Title: Mus musculus Rabif, Guanine nucleotide exchange factor MSS4 [Q91X96]

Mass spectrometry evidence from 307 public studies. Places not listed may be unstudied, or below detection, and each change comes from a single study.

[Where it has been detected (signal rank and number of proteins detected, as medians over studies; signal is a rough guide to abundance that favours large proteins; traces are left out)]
  intestinal crypts; rank 670 of 4100 (1 study)
  neural progenitor cells; rank 930 of 6300 (1 study)
  large intestine; rank 1000 of 7300 (1 study)
  gonadal adipose tissue; rank 1200 of 6400 (1 study)
  mast cells; rank 1300 of 6600 (1 study)
  hepatoma cells; rank 1400 of 8600 (1 study)
  blastocyst; rank 1100 of 5200 (2 studies, 580 to 1700)
  pluripotent stem cells; rank 1500 of 7000 (1 study)
  jejunum; rank 1600 of 7600 (2 studies)
  intestine; rank 1700 of 7800 (2 studies, 1200 to 2200)
  CGR8 cells; rank 1500 of 6000 (1 study)
  late 1-cell embryo; rank 1400 of 5200 (2 studies, 1300 to 1600)
  midbrain; rank 1400 of 5100 (1 study)
  late 2-cell embryo; rank 1500 of 5200 (2 studies, 1100 to 1800)
  retina; rank 1500 of 5800 (7 studies, 1000 to 4900)
  hypothalamus; rank 1700 of 6300 (5 studies, 1300 to 1800)
  sciatic nerve; rank 1700 of 6700 (4 studies, 1200 to 2700)
  γδT17 cells; rank 1700 of 6100 (1 study)
  epididymal white adipose tissue; rank 1800 of 6700 (2 studies, 1500 to 2100)
  adipose tissue; rank 1800 of 6500 (1 study)
  bone marrow; rank 2000 of 7600 (2 studies, 1500 to 2400)
  cerebellum; rank 1800 of 6600 (5 studies, 710 to 3400)
  gonadal white adipocytes; rank 2000 of 7600 (1 study)
  pancreatic cancer cells; rank 1900 of 7100 (1 study)
  pancreatic epithelial cells; rank 1700 of 5400 (1 study)
  N9 microglia; rank 1900 of 6300 (1 study)
  MII oocytes; rank 1700 of 5200 (2 studies, 1200 to 2200)
  neuroblastoma tumor; rank 2200 of 8200 (2 studies, 820 to 3500)
  stomach; rank 2100 of 7700 (3 studies, 1400 to 2200)
  peritoneal macrophages; rank 2000 of 6800 (1 study)
  nucleus accumbens; rank 1800 of 5400 (1 study)
  hippocampus; rank 1900 of 5800 (19 studies, middle half 1600 to 2300)
  cortex; rank 1900 of 5400 (2 studies, 1200 to 2600)
  cerebrospinal fluid; rank 1400 of 2800 (1 study)
  spleen; rank 2400 of 7800 (8 studies, middle half 2200 to 2600)
  testis; rank 2500 of 8400 (3 studies, 2200 to 3800)
  primary neurons; rank 2600 of 9200 (1 study)
  thymus; rank 2400 of 7800 (3 studies, 2200 to 3000)
  kidney tubules; rank 2100 of 6100 (2 studies)
  spleen T cells; rank 1600 of 3300 (1 study)
  forearm bone; rank 2200 of 6400 (1 study)
  paw skin; rank 2300 of 6900 (2 studies, 2100 to 2600)
  BV-2 cells; rank 2400 of 7100 (2 studies, 2000 to 2800)
  preosteoclasts; rank 2100 of 5600 (1 study)
  subcutaneous white adipose tissue; rank 2200 of 6100 (3 studies, 1100 to 2600)
  bone marrow-derived macrophages; rank 2200 of 6200 (5 studies, 1800 to 2400)
  saliva; rank 1500 of 2700 (1 study)
  cortical astrocytes; rank 2300 of 6500 (1 study)
  cortical neurons; rank 2200 of 6000 (5 studies, 2000 to 4800)
  kidney; rank 2400 of 6800 (9 studies, middle half 1900 to 2900)
  CD4+ T cells; rank 2400 of 6700 (4 studies, 2200 to 2700)
  pelvis; rank 2300 of 6100 (1 study)
  glomerulus; rank 2400 of 6200 (4 studies, 490 to 5100)
  brown adipose tissue; rank 2300 of 6000 (5 studies, 1600 to 2700)
  femur; rank 2400 of 6200 (1 study)
  immortalized bone marrow-derived macrophages; rank 1900 of 3900 (4 studies, 1000 to 2900)
  lung; rank 2300 of 5800 (7 studies, 1100 to 3900)
  Hepa 1-6 cells; rank 2700 of 7800 (1 study)
  brain; rank 2300 of 5900 (24 studies, middle half 1800 to 3200)
  astrocytes; rank 2600 of 6800 (2 studies, 1600 to 3500)
  Hoxb8-derived macrophages; rank 2200 of 5100 (2 studies)
  AML12 cells; rank 2400 of 5800 (2 studies, 2200 to 2600)
  dentate gyrus; rank 2000 of 3800 (2 studies)
  spinal cord; rank 2400 of 5400 (2 studies, 1000 to 3700)
  calvaria; rank 2200 of 4600 (1 study)
  visceral adipose tissue; rank 3000 of 8700 (1 study)
  cerebral cortex; rank 2700 of 7000 (5 studies, 1100 to 5300)
  natural killer cells; rank 2200 of 4600 (2 studies, 1700 to 2700)
  BMA3.1A7 cells; rank 2400 of 5500 (1 study)
  NSC-34 cells; rank 2700 of 6300 (1 study)
  embryonic stem cells; rank 2400 of 5100 (16 studies, middle half 1600 to 3300)
  reticulocytes; rank 1700 of 2500 (1 study)
  cortico-hippocampal neurons; rank 2100 of 3800 (1 study)
  subcutaneous adipose tissue; rank 3200 of 8700 (1 study)
  hepatocytes; rank 2500 of 5300 (2 studies, 1200 to 3900)
  skeletal muscle; rank 2200 of 3800 (5 studies, 790 to 4800)
  pancreatic islets; rank 2700 of 5900 (3 studies, 1300 to 3100)
  colon; rank 3200 of 8200 (4 studies, 2500 to 4500)
  liver; rank 2800 of 5800 (41 studies, middle half 1900 to 3700)
  T cells; rank 3100 of 7400 (1 study)
  neocortex; rank 2600 of 5100 (1 study)
  kidney glomerulus; rank 3400 of 8800 (1 study)
  aorta; rank 2400 of 4200 (2 studies, 1900 to 2900)
  olfactory bulb; rank 2600 of 5200 (2 studies, 1700 to 3500)
  dorsal root ganglion; rank 3400 of 8800 (2 studies, 2900 to 4000)
  embryo; rank 2700 of 5400 (2 studies, 2100 to 3300)
  ovary; rank 3100 of 6900 (2 studies, 2500 to 3700)
  IMG microglial cells; rank 3300 of 7700 (2 studies, 2800 to 3800)
  embryonic fibroblasts; rank 3100 of 6900 (8 studies, middle half 2800 to 3600)
  CD8+ T cells; rank 3100 of 6800 (8 studies, middle half 2900 to 3500)
  intestinal epithelial cells; rank 3300 of 7300 (1 study)
  preMegE bone marrow progenitors; rank 2500 of 4200 (1 study)
  pancreatic cancer organoids; rank 2700 of 5100 (1 study)
  glomeruli; rank 3800 of 9700 (1 study)
  striatum; rank 2800 of 5400 (6 studies, 1200 to 5300)
  microglia; rank 3100 of 6300 (5 studies, 2700 to 4100)
  frontal cortex; rank 2800 of 5400 (2 studies, 2300 to 3400)
  macrophages; rank 2900 of 5500 (2 studies, 2800 to 3100)
  C2C12 cells; rank 3100 of 6100 (2 studies, 1400 to 4800)
  preCFU-E bone marrow progenitors; rank 2600 of 4400 (1 study)
  small intestine; rank 3300 of 6900 (1 study)
  pancreas; rank 3400 of 7400 (2 studies, 3000 to 3900)
  heart; rank 3000 of 5400 (6 studies, 760 to 3300)
  splenic red pulp macrophages; rank 3300 of 6400 (1 study)
  blood basophils; rank 2500 of 3700 (1 study)
  cultured microglia; rank 3500 of 7000 (1 study)
  muscle stem cells; rank 3200 of 5900 (2 studies, 2300 to 4200)
  gastruloids; rank 3000 of 5000 (1 study)
  hippocampal neurons; rank 3600 of 7300 (2 studies, 1600 to 5600)
  peritoneal exudate cells; rank 2900 of 4700 (1 study)
  cardiac outflow tract; rank 3400 of 6200 (1 study)
  sperm; rank 2900 of 4600 (2 studies)
  right ventricle; rank 3000 of 5000 (2 studies, 2800 to 3300)
  prefrontal cortex; rank 3300 of 5700 (2 studies, 2900 to 3700)
  spinal cord stem cell cultures; rank 3800 of 7700 (1 study)
  cytotoxic T cells; rank 3600 of 6600 (5 studies, 3300 to 4100)
  primary myoblasts; rank 3500 of 6000 (1 study)
  B cells; rank 3500 of 6000 (1 study)
  left ventricle; rank 3200 of 4900 (3 studies, 2700 to 3400)
  peritoneal mast cells; rank 3100 of 4700 (1 study)
  ileum; rank 3600 of 6100 (1 study)
  thalamus; rank 4300 of 8800 (1 study)
  leukemia stem cells; rank 3600 of 6100 (2 studies, 2000 to 5100)
  right atrium; rank 3400 of 5500 (1 study)
  spinal cord macrophages; rank 4300 of 8400 (1 study)
  Ba/F3 cells; rank 3400 of 4900 (1 study)
  distal colon; rank 3700 of 6000 (1 study)
  left atrium; rank 3600 of 5500 (1 study)
  head; rank 3700 of 5800 (1 study)
  skin fibroblasts; rank 3600 of 5400 (1 study)
  Th17 cells; rank 3800 of 6000 (1 study)
  proximal colon; rank 3800 of 5900 (1 study)
  lung tumor; rank 3700 of 5500 (1 study)
  brain endothelial cells; rank 4200 of 7200 (1 study)
  activated B cells; rank 4400 of 7800 (2 studies, 4300 to 4500)
  AML cells; rank 3800 of 5600 (1 study)
  RAW264.7 cells; rank 3800 of 5700 (2 studies, 3600 to 4000)
  cardiomyocytes; rank 3700 of 5500 (1 study)
  lung fibroblasts; rank 4300 of 7100 (1 study)
  posterior presomitic mesoderm; rank 4500 of 7800 (1 study)
  J774A.1 cells; rank 4100 of 5900 (1 study)
  somites; rank 4700 of 7800 (1 study)
  spermatogonia; rank 4500 of 7300 (1 study)
  hematopoietic progenitor cells; rank 4400 of 6600 (1 study)
  lymph node T cells; rank 4500 of 7000 (1 study)
  anterior presomitic mesoderm; rank 4800 of 7800 (1 study)
  embryo head; rank 4700 of 7400 (1 study)
  Th2 cells; rank 4700 of 7200 (1 study)
  blood progenitor cells; rank 5100 of 8300 (1 study)
  fibroblasts; rank 5000 of 7900 (1 study)

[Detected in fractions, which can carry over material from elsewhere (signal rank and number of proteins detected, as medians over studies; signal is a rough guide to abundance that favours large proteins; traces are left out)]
  cortical neuron neurites, neurites; rank 930 of 4500 (1 study)
  bone marrow neutrophils, neutrophil extracellular traps; rank 1200 of 4600 (1 study)
  cortical neuron soma, soma; rank 1400 of 5800 (1 study)
  gonadal white adipocytes, culture medium; rank 1700 of 6900 (1 study)
  kidney, nuclear extract; rank 1900 of 7200 (1 study)
  bone marrow, cytoplasm; rank 2100 of 7300 (1 study)
  lung, nuclear extract; rank 2200 of 7400 (1 study)

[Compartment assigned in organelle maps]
  cytoplasm; liver

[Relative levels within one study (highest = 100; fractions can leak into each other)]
  4-cell embryo 100, late 2-cell embryo 99, late 1-cell embryo 97, 8-cell embryo 81, down to MII oocytes 43
  heart 100, kidney 79, brain 78, skeletal muscle 73, down to spleen 20
  sciatic nerve 100, paw skin 54, dorsal spinal cord 45, dorsal root ganglion 36
  fractions of neural stem cells: cytosol 100, whole 46
  fractions of 4T1 cells: 2800 g pellet 100, large extracellular vesicles 93, motile vesicles 79, blebbisomes 45, down to small extracellular vesicles 32

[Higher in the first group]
  decellularized extracellular matrix of colon from mice; DSS colitis day 10 vs healthy: 1.6-fold (n=5)
  mouse oocytes and preimplantation embryos; late 1-cell embryo vs MII oocyte: 2-fold (n=3)
  livers of adult female mice after 24 h fasting; hepatocyte Tsc1 knockout with RagA GTP vs wild type: 1.3-fold (n=4)
  cytoplasmic fraction of livers from 3-month-old C57BL/6 mice; hepatocyte-specific Atg7 knockout vs control: 2.5-fold
  cultured primary mouse mast cells; IgE and IL-4 vs untreated: 1.7-fold (n=4)
  neocortex lysate of CD-1 mice; E15.5 vs E14: 1.7-fold (n=3)
  neocortex lysate of CD-1 mice; P0 vs E17: 1.6-fold (n=3)

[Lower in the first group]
  primary B cells from mouse lymph nodes; activated vs naive: 4.1-fold (n=3)
  B cells purified from lymph nodes of adult C57BL/6 mice; anti-IgM (40 h) vs naive: 1.9-fold (n=3)
  membrane fraction of bone marrow cells from INR leukemic mice co-cultured with bone marrow endothelial cells; Compound 27 Elovl1 inhibitor (7 days) vs vehicle: 2.2-fold (n=3)
  primary CD4+ T cells from mice transduced with a Foxk1 vector vs primary CD4+ T cells from mice transduced with an empty vector; FOXK1 overexpression vs empty vector, both activated with CD3/CD28 for 48 h: 1.7-fold (n=4)
  CD8+ T cells from wild-type mice; CD3/CD28 stimulation for 48 h vs not stimulated, Foxk1 knockout: 3.3-fold (n=4)
  EpCAM+ colonic epithelial cells sorted from distal colon of C57BL/6 mice; wild-type C. rodentium-attached cells (6 dpi) vs uninfected: 2.7-fold (n=3)
  EpCAM+ colonic epithelial cells sorted from distal colon of C57BL/6 mice; CRM12 C. rodentium-attached cells (6 dpi) vs uninfected: 2.5-fold (n=3)
  mouse embryonic fibroblasts and early iPSC colonies during reprogramming with Yamanaka factors; CYLD-deficient vs wild-type, day 3 of reprogramming: 2.2-fold (n=3)
  mouse embryonic fibroblasts and early iPSC colonies during reprogramming with Yamanaka factors; CYLD-deficient vs wild-type, day 4 of reprogramming: 2.2-fold (n=3)
  mouse embryonic stem cells (E14TG2a) differentiated towards epiblast-like cells; 48 h of epiblast-like cell induction vs untreated: 1.5-fold (n=4)
  mouse embryonic stem cells (E14TG2a) differentiated towards epiblast-like cells; 72 h of epiblast-like cell induction vs untreated: 2-fold (n=4)
  epiblast-like cells differentiated for 48 h from mouse J1 embryonic stem cells vs naive mouse J1 embryonic stem cells cultured in 2i/LIF; epiblast-like cells (48 h differentiation) vs naive embryonic stem cells, both wild type: 1.9-fold (n=3)
  heart tissue of mice; heterozygous Chchd10 mutant knock-in vs wild type: 1.8-fold (n=4)
  leukemia stem cell-enriched GFP+Kit+ bone marrow cells from mice transplanted with LSK cells transduced with an oncogene; AML1-ETO-driven vs MLL-AF9-driven leukemia: 1.6-fold (n=4)
  liver of male C57BL/6 mice; CCl4 vs olive oil control: 1.6-fold (n=3)
  primary hepatocytes isolated from liver of adult male C57BL/6NTac mice and 2D-cultured vs liver of adult male C57BL/6NTac mice; 24 h 2D culture of primary hepatocytes vs whole liver: 3-fold (n=8)

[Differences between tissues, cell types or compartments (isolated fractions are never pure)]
  extracellular vesicles from mouse 4T1 breast cancer cells; MoVes vs small EVs: 2.6-fold higher (n=3)
  Mus musculus; brain capillary fraction vs whole brain lysate: 2-fold lower (n=4)
  Mus musculus nuclear extract; kidney vs liver, ZT7: 1.7-fold higher (n=3)
  Mus musculus nuclear extract; lung vs liver, ZT7: 2-fold higher (n=3)
  Mus musculus; pDC vs cDC1: 3.6-fold lower (n=4)